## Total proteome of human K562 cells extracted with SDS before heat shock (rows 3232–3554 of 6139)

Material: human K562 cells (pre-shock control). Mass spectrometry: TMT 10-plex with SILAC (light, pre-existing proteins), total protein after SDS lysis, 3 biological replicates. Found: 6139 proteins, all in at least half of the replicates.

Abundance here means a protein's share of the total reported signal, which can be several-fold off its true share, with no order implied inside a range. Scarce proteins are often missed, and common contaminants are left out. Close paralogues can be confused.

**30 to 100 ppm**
gene,name
A0A024R341,"Ngg1 interacting factor 3 like 1 binding protein 1, isoform CRA_b"
A0A087WV05,c-Myc-binding protein
AAR2,Protein AAR2 homolog
ABI1,Abl interactor 1
ACADSB,"Short/branched chain specific acyl-CoA dehydrogenase, mitochondrial"
ACOT13,Acyl-coenzyme A thioesterase 13
AGPAT5,1-acyl-sn-glycerol-3-phosphate acyltransferase epsilon
ALDH6A1,"Methylmalonate-semialdehyde/malonate-semialdehyde dehydrogenase [acylating], mitochondrial"
ANKRD50,Ankyrin repeat domain-containing protein 50
ANTXR2,Anthrax toxin receptor 2
AP3M1,AP-3 complex subunit mu-1
AP3S1,AP-3 complex subunit sigma-1
APOOL,MICOS complex subunit MIC27
ARHGAP4,Rho GTPase-activating protein 4
ARL6IP5,PRA1 family protein 3
ARPC5L,Actin-related protein 2/3 complex subunit 5-like protein
ASAH1,Acid ceramidase
ASCC1,Activating signal cointegrator 1 complex subunit 1
ATAD1,Outer mitochondrial transmembrane helix translocase
ATAD2B,ATPase family AAA domain-containing protein 2B
ATAD3B,ATPase family AAA domain-containing protein 3B
ATG13,Autophagy-related protein 13
ATP2C1,Calcium-transporting ATPase
ATP5F1D,"ATP synthase F(1) complex subunit delta, mitochondrial"
ATP5ME,"ATP synthase F(0) complex subunit e, mitochondrial"
ATP5PF,"ATP synthase peripheral stalk subunit F6, mitochondrial"
ATP6V1F,V-type proton ATPase subunit F
ATP6V1G1,V-type proton ATPase subunit G 1
ATP7A,Copper-transporting ATPase 1
ATR,Serine/threonine-protein kinase ATR
BABAM1,BRISC and BRCA1-A complex member 1
BAG1,BAG family molecular chaperone regulator 1
BAG5,BAG family molecular chaperone regulator 5
BRCC3,Lys-63-specific deubiquitinase BRCC36
BRD2,Bromodomain-containing protein 2
C12ORF45,NOP protein chaperone 1
C2CD5,C2 domain-containing protein 5
C2ORF49,Ashwin
CASP2,Caspase-2
CASP3,Caspase-3
CASP8,Caspase-8
CBX8,Chromobox protein homolog 8
CCDC134,Coiled-coil domain-containing protein 134
CCDC43,CCDC43 protein
CCDC88C,Protein Daple
CCNH,Cyclin-H
CCS,Copper chaperone for superoxide dismutase
CDC123,Translation initiation factor eIF2 assembly protein
CDK2,Cyclin-dependent kinase 2
CDV3,Protein CDV3 homolog
CENPB,Major centromere autoantigen B
CFDP1,Craniofacial development protein 1
CGGBP1,CGG triplet repeat-binding protein 1
CHEK2,Serine/threonine-protein kinase Chk2
CHMP1B,Charged multivesicular body protein 1b
CHMP2B,Charged multivesicular body protein 2b
CHMP6,Charged multivesicular body protein 6
CHTF18,Chromosome transmission fidelity protein 18 homolog
CHURC1,Protein Churchill
CIR1,Corepressor interacting with RBPJ 1
CIZ1,Cip1-interacting zinc finger protein
CLCN7,H(+)/Cl(-) exchange transporter 7
CMC2,COX assembly mitochondrial protein 2 homolog
CNOT11,CCR4-NOT transcription complex subunit 11
CNST,Consortin
COG2,Conserved oligomeric Golgi complex subunit 2
COMMD4,COMM domain-containing protein 4
COX20,"Cytochrome c oxidase assembly protein COX20, mitochondrial"
CT55,Cancer/testis antigen 55
CTSS,Cathepsin S
CYBA,Cytochrome b-245 light chain
DAD1,Dolichyl-diphosphooligosaccharide--protein glycosyltransferase subunit DAD1
DCTN5,Dynactin subunit 5
DCUN1D5,DCN1-like protein
DDX28,Probable ATP-dependent RNA helicase DDX28
DDX31,Probable ATP-dependent RNA helicase DDX31
DENND6A,Protein DENND6A
DHRS3,Short-chain dehydrogenase/reductase 3
DHRS7,Dehydrogenase/reductase SDR family member 7
DICER1,Endoribonuclease Dicer
DMXL1,DmX-like protein 1
DNAAF10,Dynein axonemal assembly factor 10
DNAJC5,DnaJ homolog subfamily C member 5
DOCK2,Dedicator of cytokinesis protein 2
DSN1,Kinetochore-associated protein DSN1 homolog
E9PSI1,Transmembrane 9 superfamily member
EIF2B5,Translation initiation factor eIF-2B subunit epsilon
ELP5,Elongator complex protein 5
EMC8,ER membrane protein complex subunit 8
EP300,Histone acetyltransferase p300
EPHB4,Ephrin type-B receptor 4
ERLEC1,Endoplasmic reticulum lectin 1
EXOSC3,Exosome complex component RRP40
FADD,FAS-associated death domain protein
FAM3C,Protein FAM3C
FAR1,Fatty acyl-CoA reductase 1
FHDC1,FH2 domain-containing protein 1
FHL2,Four and a half LIM domains protein 2
FIS1,Mitochondrial fission 1 protein
FKBPL,FK506-binding protein-like
FMNL1,Formin-like protein 1
GADD45GIP1,Large ribosomal subunit protein mL64
GCLC,Glutamate--cysteine ligase catalytic subunit
GGA1,ADP-ribosylation factor-binding protein GGA1
GLYR1,Cytokine-like nuclear factor N-PAC
GOLPH3L,Golgi phosphoprotein 3-like
GPHN,Gephyrin
GRB10,Growth factor receptor-bound protein 10
GRK6,Protein-serine/threonine kinase
GTF2H2,General transcription factor IIH subunit 2
GTF2H4,General transcription factor IIH subunit 4
GYG1,Glycogenin-1
H0YGT0,Low affinity immunoglobulin gamma Fc region receptor II-c
HAUS1,HAUS augmin-like complex subunit 1
HAUS4,HAUS augmin-like complex subunit 4
HAUS7,HAUS augmin-like complex subunit 7
HAUS8,HAUS augmin-like complex subunit 8
HDAC3,Histone deacetylase 3
HDDC3,"Guanosine-3',5'-bis(diphosphate) 3'-pyrophosphohydrolase MESH1"
HDHD2,Haloacid dehalogenase-like hydrolase domain-containing protein 2
HERC4,Probable E3 ubiquitin-protein ligase HERC4
HIBADH,"3-hydroxyisobutyrate dehydrogenase, mitochondrial"
HIVEP1,Zinc finger protein 40
HMGCL,"Hydroxymethylglutaryl-CoA lyase, mitochondrial"
HPF1,Histone PARylation factor 1
HTRA2,"Serine protease HTRA2, mitochondrial"
ICAM1,Intercellular adhesion molecule 1
IGSF3,Immunoglobulin superfamily member 3
INTS9,Integrator complex subunit 9
IREB2,Iron-responsive element-binding protein 2
ITPR3,"Inositol 1,4,5-trisphosphate-gated calcium channel ITPR3"
ITSN2,Intersectin-2
KAT7,Histone acetyltransferase KAT7
KDM6A,Lysine-specific demethylase 6A
KHK,Ketohexokinase
KIF20B,Kinesin-like protein KIF20B
LAMP1,Lysosome-associated membrane glycoprotein 1
LAMTOR2,Ragulator complex protein LAMTOR2
LAMTOR3,Ragulator complex protein LAMTOR3
LANCL2,LanC-like protein 2
LIN28B,Protein lin-28 homolog B
LMTK2,Serine/threonine-protein kinase LMTK2
LSM8,U6 snRNA-associated Sm-like protein LSm8
LSR,Lipolysis-stimulated lipoprotein receptor
LYSMD2,LysM and putative peptidoglycan-binding domain-containing protein 2
MAEA,Macrophage erythroblast attacher
MAN1A1,"Mannosyl-oligosaccharide 1,2-alpha-mannosidase IA"
MASTL,Serine/threonine-protein kinase greatwall
MAZ,Myc-associated zinc finger protein
MESD,LRP chaperone MESD
METAP1,Methionine aminopeptidase 1
METTL1,tRNA (guanine-N(7)-)-methyltransferase
METTL5,Methyltransferase-like protein 5
MGST3,"Glutathione S-transferase 3, mitochondrial"
MMAB,Corrinoid adenosyltransferase MMAB
MRPL10,Large ribosomal subunit protein uL10m
MRPL13,"39S ribosomal protein L13, mitochondrial"
MRPL24,Large ribosomal subunit protein uL24m
MRPL50,Large ribosomal subunit protein mL50
MRPL57,Large ribosomal subunit protein mL63
MRPS30,Large ribosomal subunit protein mL65
MRPS34,"28S ribosomal protein S34, mitochondrial"
MRTFB,Myocardin-related transcription factor B
MTERF3,"Transcription termination factor 3, mitochondrial"
MTF2,Metal-response element-binding transcription factor 2
MTO1,"5-taurinomethyluridine-[tRNA] synthase subunit MTO1, mitochondrial"
MTSS1L,MTSS1-like protein
MYCBP2,E3 ubiquitin-protein ligase MYCBP2
NAA16,"N-alpha-acetyltransferase 16, NatA auxiliary subunit"
NDUFAF7,"NADH dehydrogenase [ubiquinone] complex I, assembly factor 7"
NDUFB9,NADH dehydrogenase [ubiquinone] 1 beta subcomplex subunit 9
NECTIN2,Nectin-2
NENF,Neudesin
NFATC2,"Nuclear factor of activated T-cells, cytoplasmic 2"
NFATC3,"Nuclear factor of activated T-cells, cytoplasmic 3"
NFX1,Transcriptional repressor NF-X1
NGDN,Neuroguidin
NRAS,GTPase NRas
NSMCE1,Non-structural maintenance of chromosomes element 1 homolog
NSMCE4A,Non-structural maintenance of chromosomes element 4 homolog A
NT5C,"5'(3')-deoxyribonucleotidase, cytosolic type"
NUBP2,Cytosolic Fe-S cluster assembly factor NUBP2
NUDCD2,NudC domain-containing protein 2
NUP35,Nucleoporin NUP35
NUTF2,Nuclear transport factor 2
OBSL1,Obscurin-like protein 1
OFD1,Oral-facial-digital syndrome 1 protein
OSTF1,Osteoclast-stimulating factor 1
OTUD7B,OTU domain-containing protein 7B
PCIF1,mRNA (2'-O-methyladenosine-N(6)-)-methyltransferase
PDCD4,Programmed cell death protein 4
PEX14,Peroxisomal membrane protein PEX14
PHF14,PHD finger protein 14
PHF8,Histone lysine demethylase PHF8
PHKA1,"Phosphorylase b kinase regulatory subunit alpha, skeletal muscle isoform"
PI4KB,Phosphatidylinositol 4-kinase beta
PIBF1,Progesterone-induced-blocking factor 1
PIH1D1,PIH1 domain-containing protein 1
PIK3R1,Phosphatidylinositol 3-kinase regulatory subunit alpha
PIK3R2,Phosphatidylinositol 3-kinase regulatory subunit beta
PKN2,Serine/threonine-protein kinase N2
PNISR,Arginine/serine-rich protein PNISR
POLD2,DNA polymerase delta subunit 2
POLR1D,DNA-directed RNA polymerases I and III subunit RPAC2
POLR1F,DNA-directed RNA polymerase I subunit RPA43
POLR1G,DNA-directed RNA polymerase I subunit RPA34
POLR2G,DNA-directed RNA polymerase II subunit RPB7
PPP1R18,Phostensin
PREB,Guanine nucleotide-exchange factor SEC12
PRKRIP1,PRKR-interacting protein 1
PRMT7,Protein arginine N-methyltransferase 7
PSMF1,Proteasome inhibitor PI31 subunit
PTGFRN,Prostaglandin F2 receptor negative regulator
PTPN12,Tyrosine-protein phosphatase non-receptor type 12
PTRHD1,Putative peptidyl-tRNA hydrolase PTRHD1
QTRT1,Queuine tRNA-ribosyltransferase catalytic subunit 1
QTRT2,Queuine tRNA-ribosyltransferase accessory subunit 2
RAB5B,Ras-related protein Rab-5B
RAB9A,Ras-related protein Rab-9A
RABGAP1,Rab GTPase-activating protein 1
RABGEF1,Rab5 GDP/GTP exchange factor
RAC2,Ras-related C3 botulinum toxin substrate 2
RAI14,Ankycorbin
RALBP1,RalA-binding protein 1
RANBP10,Ran-binding protein 10
RAP1A,Ras-related protein Rap-1A
RAP2B,Ras-related protein Rap-2b
RASSF5,Ras association domain-containing protein 5
RBM38,RNA-binding protein 38
RBM45,RNA-binding protein 45
RBMX2,"RNA-binding motif protein, X-linked 2"
RBPJ,Recombining binding protein suppressor of hairless
RBX1,E3 ubiquitin-protein ligase RBX1
REL,Proto-oncogene c-Rel
REPIN1,DNA-binding protein REPIN1
RHOXF2B,Rhox homeobox family member 2B
RIMOC1,RAB7A-interacting MON1-CCZ1 complex subunit 1
RMND1,Required for meiotic nuclear division protein 1 homolog
RNF113A,E3 ubiquitin-protein ligase RNF113A
RNF138,E3 ubiquitin-protein ligase RNF138
RNF14,E3 ubiquitin-protein ligase RNF14
RPP30,Ribonuclease P protein subunit p30
RRAS2,Ras-related protein R-Ras2
RSRC1,Serine/Arginine-related protein 53
S100A11,Protein S100-A11
SAR1B,Small COPII coat GTPase SAR1B
SASS6,Spindle assembly abnormal protein 6 homolog
SCAMP4,Secretory carrier-associated membrane protein 4
SCARB2,Lysosome membrane protein 2
SCML2,Sex comb on midleg-like protein 2
SH3BP5L,SH3 domain-binding protein 5-like
SHCBP1,SHC SH2 domain-binding protein 1
SHOC2,Leucine-rich repeat protein SHOC-2
SLC25A25,Mitochondrial adenyl nucleotide antiporter SLC25A25
SMARCB1,SWI/SNF-related matrix-associated actin-dependent regulator of chromatin subfamily B member 1
SMG9,Nonsense-mediated mRNA decay factor SMG9
SMYD5,Protein-lysine N-trimethyltransferase SMYD5
SNRPD1,Small nuclear ribonucleoprotein Sm D1
SP1,Transcription factor Sp1
SPAG7,Sperm-associated antigen 7
SPG21,Maspardin
SPRYD4,SPRY domain-containing protein 4
SQSTM1,Sequestosome-1
SRP19,Signal recognition particle 19 kDa protein
SSX2,Protein SSX2
SSX2IP,Afadin- and alpha-actinin-binding protein
STEAP3,Metalloreductase STEAP3
STRIP1,Striatin-interacting protein 1
STRN4,Striatin-4
STX16,Syntaxin-16
STXBP4,Syntaxin-binding protein 4
SUGP1,SURP and G-patch domain-containing protein 1
SUN2,SUN domain-containing protein 2
SURF4,Surfeit locus protein 4
SYPL1,Synaptophysin-like protein 1
TACO1,Translational activator of cytochrome c oxidase 1
TAF2,Transcription initiation factor TFIID subunit 2
TANGO2,Transport and Golgi organization protein 2 homolog
TAOK2,Serine/threonine-protein kinase TAO2
TASOR,Protein TASOR
TAX1BP1,Tax1-binding protein 1
TBC1D24,TBC1 domain family member 24
TBC1D9B,TBC1 domain family member 9B
TEX30,Testis-expressed sequence 30 protein
TGFB1,Transforming growth factor beta-1 proprotein
THG1L,Probable tRNA(His) guanylyltransferase
TIMM29,Mitochondrial import inner membrane translocase subunit Tim29
TMEM106B,Transmembrane protein 106B
TMOD2,Tropomodulin-2
TMTC3,Protein O-mannosyl-transferase TMTC3
TNFAIP8,Tumor necrosis factor alpha-induced protein 8
TOPBP1,DNA topoisomerase 2-binding protein 1
TOX4,TOX high mobility group box family member 4
TRABD,TraB domain-containing protein
TRAPPC2L,Trafficking protein particle complex subunit 2-like protein
TRIM21,E3 ubiquitin-protein ligase TRIM21
TRIP4,Activating signal cointegrator 1
TRMT11,tRNA (guanine(10)-N(2))-methyltransferase TRMT11
TRMT112,Multifunctional methyltransferase subunit TRM112-like protein
TSSC4,Protein TSSC4
TST,Thiosulfate sulfurtransferase
TUT1,Speckle targeted PIP5K1A-regulated poly(A) polymerase
UBE2E1,Ubiquitin-conjugating enzyme E2 E1
UBE2H,Ubiquitin-conjugating enzyme E2 H
UBE2J1,Ubiquitin-conjugating enzyme E2 J1
UBE2R2,Ubiquitin-conjugating enzyme E2 R2
UBE2Z,Ubiquitin-conjugating enzyme E2 Z
UBL5,Ubiquitin-like protein 5
UBQLN4,Ubiquilin-4
UCHL3,Ubiquitin carboxyl-terminal hydrolase
UQCC2,Ubiquinol-cytochrome c reductase complex assembly factor 2
UQCR10,Cytochrome b-c1 complex subunit 9
URB2,Unhealthy ribosome biogenesis protein 2 homolog
USP25,Ubiquitin carboxyl-terminal hydrolase 25
VAV1,Proto-oncogene vav
VPS4B,Vacuolar protein sorting-associated protein 4B
WASL,Actin nucleation-promoting factor WASL
WDR55,WD repeat-containing protein 55
WDR89,WD repeat-containing protein 89
YJU2,Splicing factor YJU2
YTHDC1,YTH domain-containing protein 1
ZFP91,E3 ubiquitin-protein ligase ZFP91
ZKSCAN1,Zinc finger protein with KRAB and SCAN domains 1